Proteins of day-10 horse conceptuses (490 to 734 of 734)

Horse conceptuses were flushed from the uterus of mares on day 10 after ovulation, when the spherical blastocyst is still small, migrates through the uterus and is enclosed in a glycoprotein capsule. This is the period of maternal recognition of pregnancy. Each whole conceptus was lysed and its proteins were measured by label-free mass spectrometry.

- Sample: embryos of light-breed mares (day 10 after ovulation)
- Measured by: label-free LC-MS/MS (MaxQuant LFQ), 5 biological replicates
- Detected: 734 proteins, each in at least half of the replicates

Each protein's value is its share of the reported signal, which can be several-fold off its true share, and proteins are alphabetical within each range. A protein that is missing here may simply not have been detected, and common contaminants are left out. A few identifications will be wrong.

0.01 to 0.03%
- CYP17A1 – Steroid 17-alpha-hydroxylase/17,20 lyase
- GSN – Gelsolin
- INHBA – Inhibin beta A chain
- NP_001075370.1 – peroxisomal multifunctional enzyme type 2
- NP_001139361.1 – glycogen phosphorylase, liver form
- NP_001157362.1 – 40S ribosomal protein S26
- NP_001182477.1 – serine/arginine-rich splicing factor 1
- NP_001189490.1 – transmembrane emp24 domain-containing protein 7 precursor
- NP_001192190.1 – matrin-3
- NP_001240767.1 – ras-related protein Rap-1b
- NP_001296136.1 – aminoacyl tRNA synthase complex-interacting multifunctional protein 1
- NP_001296188.1 – eukaryotic translation initiation factor 3 subunit H
- NP_001296199.1 – actin-related protein 2/3 complex subunit 3
- PTGS2 – Prostaglandin G/H synthase 2
- XP_001488216.1 – formimidoyltransferase-cyclodeaminase isoform X2
- XP_001488432.2 – very-long-chain 3-oxoacyl-CoA reductase
- XP_001488540.2 – carbonic anhydrase 2
- XP_001488830.2 – DNA replication licensing factor MCM2
- XP_001489189.1 – N-acetyl-D-glucosamine kinase isoform X3
- XP_001489419.3 – D-dopachrome decarboxylase
- XP_001489861.1 – trans-1,2-dihydrobenzene-1,2-diol dehydrogenase
- XP_001490021.2 – rho GTPase-activating protein 1 isoform X2
- XP_001490027.4 – succinate--CoA ligase
- XP_001491171.2 – isoleucine--tRNA ligase, cytoplasmic isoform X2
- XP_001492282.4 – glucose-6-phosphate 1-dehydrogenase isoform X2
- XP_001492596.2 – mitochondrial carrier homolog 2 isoform X2
- XP_001492699.3 – alpha-galactosidase A isoform X1
- XP_001492938.1 – phosphomannomutase 2
- XP_001493670.1 – 26S proteasome non-ATPase regulatory subunit 14 isoform X2
- XP_001493798.1 – activator of 90 kDa heat shock protein ATPase homolog 1 isoform X1
- XP_001494439.2 – actin-related protein 2 isoform X2
- XP_001494509.1 – 60S ribosomal protein L29
- XP_001494600.4 – inosine-5-monophosphate dehydrogenase 2 isoform X2
- XP_001495089.1 – interleukin enhancer-binding factor 2
- XP_001495212.1 – 60S ribosomal protein L21
- XP_001495425.1 – glutathione S-transferase Mu 1 isoform X3
- XP_001495456.1 – phenylalanine--tRNA ligase beta subunit isoform X1
- XP_001495694.3 – NEDD8-conjugating enzyme Ubc12
- XP_001495775.3 – 60S acidic ribosomal protein P1
- XP_001495909.1 – synaptobrevin homolog YKT6
- XP_001496159.3 – splicing factor U2AF 65 kDa subunit isoform X2
- XP_001496412.2 – phosphoserine aminotransferase isoform X1
- XP_001498069.1 – 26S proteasome non-ATPase regulatory subunit 1 isoform X2
- XP_001498213.1 – 60S ribosomal protein L9
- XP_001498807.1 – solute carrier family 2, facilitated glucose transporter member 3 isoform X3
- XP_001499912.2 – coactosin-like protein
- XP_001499991.1 – 26S proteasome non-ATPase regulatory subunit 12
- XP_001500089.4 – uridine 5-monophosphate synthase
- XP_001500228.1 – dolichyl-diphosphooligosaccharide--protein glycosyltransferase subunit DAD1
- XP_001500384.1 – peptidyl-prolyl cis-trans isomerase D
- XP_001500414.1 – acyl-CoA desaturase
- XP_001501391.1 – acetyl-coenzyme A synthetase, cytoplasmic isoform X2
- XP_001501628.1 – lysine--tRNA ligase isoform X2
- XP_001501800.3 – F-actin-capping protein subunit beta isoform X2
- XP_001501922.3 – delta-1-pyrroline-5-carboxylate synthase isoform X2
- XP_001502475.1 – CAD protein
- XP_001502907.1 – ATP synthase subunit g, mitochondrial
- XP_001503708.1 – low molecular weight phosphotyrosine protein phosphatase isoform X1
- XP_001503963.1 – leucine--tRNA ligase, cytoplasmic isoform X1
- XP_001504203.1 – histidine--tRNA ligase, cytoplasmic isoform X1
- XP_001504583.1 – stomatin-like protein 2, mitochondrial isoform X3
- XP_001504619.1 – coatomer subunit zeta-1 isoform X2
- XP_001504693.1 – dihydrofolate reductase
- XP_001504786.1 – thioredoxin domain-containing protein 17
- XP_001504812.1 – very long-chain specific acyl-CoA dehydrogenase, mitochondrial isoform X7
- XP_001504937.1
- XP_001504992.1 – coatomer subunit beta
- XP_001505097.1 – DNA replication licensing factor MCM7 isoform X1
- XP_001915138.2 – 6-phosphogluconolactonase
- XP_001915923.1 – semaphorin-3G isoform X1
- XP_001917220.2 – vesicle-fusing ATPase
- XP_001917820.3 – DNA mismatch repair protein Msh2
- XP_001917975.1 – nucleolar RNA helicase 2
- XP_001918034.2 – electron transfer flavoprotein subunit beta
- XP_001918089.1 – proteasome subunit alpha type-5 isoform X1
- XP_003362679.1 – RNA-binding protein 4 isoform X1
- XP_003363100.1 – cellular nucleic acid-binding protein isoform X4
- XP_003363209.1 – signal recognition particle receptor subunit beta
- XP_005597335.1 – 26S proteasome regulatory subunit 8 isoform X2
- XP_005597382.1 – 116 kDa U5 small nuclear ribonucleoprotein component
- XP_005597871.2 – fatty aldehyde dehydrogenase isoform X2
- XP_005598215.2 – catenin delta-1 isoform X7
- XP_005598800.1 – RNA-binding protein FUS isoform X2
- XP_005600915.2 – beta-galactosidase isoform X2
- XP_005602229.1 – mitotic checkpoint protein BUB3 isoform X4
- XP_005606540.1 – ran GTPase-activating protein 1 isoform X3
- XP_005607020.2 – presequence protease, mitochondrial
- XP_005607412.1 – tissue alpha-L-fucosidase isoform X2
- XP_005607421.1 – heterogeneous nuclear ribonucleoprotein R isoform X1
- XP_005609328.1 – tax1-binding protein 1 isoform X2
- XP_005609333.1 – probable serine carboxypeptidase CPVL
- XP_005609709.1 – dimethylaniline monooxygenase
- XP_005610549.2 – quinone oxidoreductase
- XP_005614311.1 – non-POU domain-containing octamer-binding protein
- XP_005615141.3 – extracellular superoxide dismutase
- XP_014584803.2 – 55 kDa erythrocyte membrane protein
- XP_014587843.2 – UDP-glucose:glycoprotein glucosyltransferase 1 isoform X2
- XP_014589475.1 – phosphoacetylglucosamine mutase isoform X3
- XP_014593991.1 – carbohydrate sulfotransferase 4
- XP_014594658.1 – asparagine synthetase
- XP_014595581.1 – cold shock domain-containing protein E1 isoform X3
- XP_023472051.1 – pyridoxal-dependent decarboxylase domain-containing protein 1 isoform X1
- XP_023473082.1 – clathrin interactor 1 isoform X2
- XP_023473984.1 – transportin-1 isoform X2
- XP_023475872.1 – succinate--CoA ligase
- XP_023475901.1 – 26S proteasome non-ATPase regulatory subunit 6
- XP_023476199.1 – mannose-1-phosphate guanyltransferase beta
- XP_023476785.1 – coatomer subunit beta
- XP_023476940.1 – GMP synthase
- XP_023479257.1 – sec1 family domain-containing protein 1 isoform X2
- XP_023479343.1 – mucin-4 isoform X1
- XP_023479723.1 – oxygen-dependent coproporphyrinogen-III oxidase, mitochondrial
- XP_023479878.1 – GMP reductase 1
- XP_023480200.1 – thioredoxin domain-containing protein 5
- XP_023480399.1 – valine--tRNA ligase isoform X2
- XP_023482102.1 – microtubule-associated protein RP/EB family member 1
- XP_023482576.1 – vesicle-associated membrane protein-associated protein B/C isoform X1
- XP_023482649.1 – proteasomal ubiquitin receptor ADRM1 isoform X8
- XP_023483233.1 – dnaJ homolog subfamily A member 1
- XP_023484032.1 – calmodulin-1
- XP_023484168.1 – tryptophan--tRNA ligase, cytoplasmic
- XP_023484818.1 – spectrin alpha chain, non-erythrocytic 1 isoform X10
- XP_023485419.1 – talin-1 isoform X4
- XP_023486018.1 – cystathionine beta-synthase isoform X3
- XP_023486318.1 – signal peptidase complex subunit 3
- XP_023486488.1 – glutathione reductase, mitochondrial isoform X2
- XP_023486784.1 – protein kinase C and casein kinase substrate in neurons protein 2 isoform X2
- XP_023487210.1 – alpha-N-acetylgalactosaminidase
- XP_023487479.1 – tetratricopeptide repeat protein 38 isoform X1
- XP_023488163.1 – CTP synthase 1 isoform X2
- XP_023488300.1 – adenylosuccinate synthetase isozyme 2 isoform X2
- XP_023489061.1 – 3-beta-hydroxysteroid-Delta(8),Delta(7)-isomerase
- XP_023489582.1 – filamin-A isoform X2
- XP_023490009.1 – histone-binding protein RBBP4 isoform X2
- XP_023490943.1 – UV excision repair protein RAD23 homolog B
- XP_023491248.1 – chloride intracellular channel protein 4
- XP_023491871.1 – V-type proton ATPase subunit B, brain isoform
- XP_023492515.1 – complement factor I isoform X3
- XP_023493374.1 – 3-hydroxybutyrate dehydrogenase type 2
- XP_023493650.1 – annexin A3
- XP_023493968.1 – RNA-binding protein 47 isoform X2
- XP_023494079.1 – dihydropteridine reductase isoform X2
- XP_023494091.1 – chondroitin proteoglycan 1-like
- XP_023494116.1 – WD repeat-containing protein 1
- XP_023494647.1 – synaptophysin-like protein 1
- XP_023495483.1 – xaa-Pro aminopeptidase 1 isoform X1
- XP_023495965.1 – monocarboxylate transporter 1 isoform X1
- XP_023496032.1 – polymeric immunoglobulin receptor isoform X1
- XP_023496350.1 – calcyclin-binding protein isoform X1
- XP_023496445.1 – glutamine synthetase
- XP_023497091.1 – D-3-phosphoglycerate dehydrogenase isoform X1
- XP_023497481.1 – kynurenine--oxoglutarate transaminase 3 isoform X3
- XP_023498163.1 – aspartyl aminopeptidase isoform X3
- XP_023499845.1 – septin-2
- XP_023499898.1 – basigin isoform X1
- XP_023500238.1 – myeloid-derived growth factor
- XP_023500533.1 – adrenodoxin, mitochondrial
- XP_023500736.1 – porphobilinogen deaminase
- XP_023501094.1 – lysosomal alpha-mannosidase isoform X2
- XP_023501223.1 – eukaryotic translation initiation factor 3 subunit G
- XP_023501734.1 – eukaryotic translation initiation factor 3 subunit F
- XP_023501984.1 – eukaryotic translation initiation factor 3 subunit M
- XP_023502376.1 – sarcoplasmic/endoplasmic reticulum calcium ATPase 2 isoform X1
- XP_023503301.1 – ubiquitin carboxyl-terminal hydrolase 14 isoform X2
- XP_023503626.1 – thioredoxin-like protein 1 isoform X4
- XP_023504506.1 – carboxypeptidase Q
- XP_023506872.1 – syntaxin-7 isoform X3
- XP_023507318.1 – alpha-1B-glycoprotein
- XP_023507724.1 – serine/arginine-rich splicing factor 2
- XP_023508284.1 – ras-related protein Rab-5C
- XP_023508394.1 – LIM and SH3 domain protein 1 isoform X1
- XP_023508742.1 – electron transfer flavoprotein subunit alpha, mitochondrial
- XP_023509094.1 – complement component 1 Q subcomponent-binding protein, mitochondrial
- XP_023509213.1 – eukaryotic translation initiation factor 5A-1
- XP_023509492.1 – phosphoribosylformylglycinamidine synthase
- XP_023509626.1 – caprin-1 isoform X3
- XP_023509782.1 – NADH dehydrogenase
- XP_023510032.1 – reticulon-3 isoform X2
- XP_023510049.1 – ubiquitin thioesterase OTUB1
- XP_023510168.1 – calpain-1 catalytic subunit
- XP_023510324.1 – serine/threonine-protein phosphatase PP1-alpha catalytic subunit
- XP_023510575.1 – AP-2 complex subunit alpha-2 isoform X2
- XP_023510918.1 – eukaryotic translation initiation factor 3 subunit B
- XP_023511009.1 – ras-related C3 botulinum toxin substrate 1 isoform X3
- XP_023511026.1 – aminoacyl tRNA synthase complex-interacting multifunctional protein 2 isoform X1

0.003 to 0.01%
- FTL – Ferritin light chain
- NP_001157295.1 – succinate dehydrogenase
- NP_001270003.1 – proteasome subunit alpha type-3
- TIMP3 – Metalloproteinase inhibitor 3
- XP_001487884.1 – fumarylacetoacetase isoform X1
- XP_001488609.1 – 3-ketoacyl-CoA thiolase, peroxisomal
- XP_001491246.1 – pyridoxal kinase isoform X1
- XP_001491381.1 – procollagen-lysine,2-oxoglutarate 5-dioxygenase 1 isoform X2
- XP_001491960.2 – tubulin alpha-4A chain
- XP_001493666.1 – thioredoxin-dependent peroxide reductase, mitochondrial
- XP_001494136.2 – fumarylacetoacetate hydrolase domain-containing protein 2A isoform X1
- XP_001494147.1 – serine--tRNA ligase, cytoplasmic isoform X2
- XP_001501618.2 – proteasome subunit beta type-3
- XP_001503444.1 – coatomer subunit epsilon isoform X1
- XP_001504073.2 – annexin A11
- XP_001504764.1 – NADH dehydrogenase
- XP_003362596.1 – proteasome activator complex subunit 3 isoform X2
- XP_003363477.1 – alpha-centractin isoform X1
- XP_003363993.1 – protein transport protein Sec23B
- XP_005598704.1 – serrate RNA effector molecule homolog isoform X7
- XP_005603239.1 – purine nucleoside phosphorylase
- XP_005608372.1 – NEDD8-activating enzyme E1 regulatory subunit isoform X2
- XP_005610689.1 – mannose-1-phosphate guanyltransferase alpha isoform X2
- XP_005611601.1 – L-aminoadipate-semialdehyde dehydrogenase-phosphopantetheinyl transferase
- XP_005612479.1 – developmentally-regulated GTP-binding protein 1 isoform X2
- XP_005613224.1 – V-type proton ATPase subunit H isoform X2
- XP_005613236.1 – DNA replication licensing factor MCM4
- XP_005615207.2 – histidine triad nucleotide-binding protein 1
- XP_014584940.1 – 26S proteasome regulatory subunit 6A
- XP_014588574.1 – heterogeneous nuclear ribonucleoprotein H3 isoform X1
- XP_014593539.1 – 3(2),5-bisphosphate nucleotidase 1 isoform X2
- XP_014595289.1 – platelet-activating factor acetylhydrolase IB subunit gamma
- XP_023472033.1 – nodal modulator 1
- XP_023472226.1 – beta-1,3-galactosyl-O-glycosyl-glycoprotein beta-1,6-N-acetylglucosaminyltransferase 3
- XP_023473455.1 – serine/threonine-protein phosphatase 2A catalytic subunit alpha isoform isoform X8
- XP_023475739.1 – protein SEC13 homolog isoform X2
- XP_023477363.1 – S-formylglutathione hydrolase isoform X1
- XP_023480130.1 – serpin B9
- XP_023482039.1 – casein kinase II subunit alpha
- XP_023485198.1 – UDP-N-acetylhexosamine pyrophosphorylase-like protein 1 isoform X1
- XP_023486012.1 – splicing factor U2AF 35 kDa subunit isoform X2
- XP_023490879.1 – eukaryotic translation initiation factor 2 subunit 2 isoform X2
- XP_023491377.1 – aflatoxin B1 aldehyde reductase member 2
- XP_023492793.1 – nuclear pore complex protein Nup93 isoform X2
- XP_023498819.1 – ubiquitin carboxyl-terminal hydrolase 5 isoform X2
- XP_023499113.1 – dynamin-1-like protein isoform X4
- XP_023500561.1 – serine/threonine-protein phosphatase 2A 65 kDa regulatory subunit A beta isoform isoform X3
- XP_023500852.1 – dolichyl-diphosphooligosaccharide--protein glycosyltransferase subunit STT3A isoform X3
- XP_023501423.1 – serine/threonine-protein kinase PAK 1
- XP_023501795.1 – importin-7
- XP_023502485.1 – sushi domain-containing protein 2 isoform X1
- XP_023503222.1 – NADH dehydrogenase
- XP_023504126.1 – copine-3
- XP_023504323.1 – ras-related protein Rab-2A
- XP_023505641.1 – basal cell adhesion molecule isoform X2
- XP_023506443.1 – unconventional myosin-VI isoform X7
- XP_023507739.1 – phosphoribosyl pyrophosphate synthase-associated protein 1 isoform X1
- XP_023508987.1 – replication protein A 70 kDa DNA-binding subunit

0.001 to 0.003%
- XP_003365953.1 – isocitrate dehydrogenase
- XP_023492531.1 – hydroxyacyl-coenzyme A dehydrogenase, mitochondrial